Title: Sus scrofa Homer protein homolog 1 (HOMER1)

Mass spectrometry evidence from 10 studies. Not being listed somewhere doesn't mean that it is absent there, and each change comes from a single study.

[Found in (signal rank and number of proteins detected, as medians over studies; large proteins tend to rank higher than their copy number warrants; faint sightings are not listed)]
caudate nucleus; rank 910 of 5100 (1 study)
heart left ventricle; rank 770 of 3500 (1 study)
cerebral cortex; rank 1100 of 4600 (1 study)
skeletal muscle; rank 440 of 780 (1 study)
left ventricle; rank 1200 of 5000 (1 study)
right ventricle; rank 1200 of 5000 (1 study)
left atrium; rank 1300 of 5200 (1 study)
fermented sausage (Sus scrofa with Lactococcus lactis); rank 780 of 1900 (1 study)
right atrium; rank 1300 of 5200 (1 study)
skeletal muscle; rank 1100 of 3000 (1 study)
heart; rank 1400 of 2400 (1 study)
longissimus dorsi muscle; rank 2600 of 5100 (1 study)
pancreatic ductal organoids; rank 5300 of 8300 (1 study)

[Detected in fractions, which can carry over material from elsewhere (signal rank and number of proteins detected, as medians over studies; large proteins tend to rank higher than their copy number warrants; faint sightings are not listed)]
heart, extracellular matrix; rank 76 of 530 (1 study)

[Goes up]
6 months vs 0 months old, large-body Lijiang pigs — longissimus dorsi muscle of large-body Lijiang pigs — 4.6× (n=3)
6 months vs 0 months old, small-body Lijiang pigs — longissimus dorsi muscle of small-body Lijiang pigs — 3.3× (n=3)

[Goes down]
Duchenne muscular dystrophy model (DMD exon 52 deletion) vs wild type — skeletal muscle (tibialis cranialis) of 3.5-month-old pigs — 2.1× (n=3)